WDR7 (WD repeat-containing protein 7), Bos taurus

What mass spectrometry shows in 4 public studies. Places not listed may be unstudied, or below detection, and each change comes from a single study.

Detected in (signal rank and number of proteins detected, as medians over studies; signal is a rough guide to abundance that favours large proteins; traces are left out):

arcuate nucleus [rank 670 of 4300 (1 study)]
cerebral cortex [rank 760 of 1200 (1 study)]
anterior pituitary [rank 1800 of 3800 (1 study)]
granulosa cells [rank 2500 of 4100 (1 study)]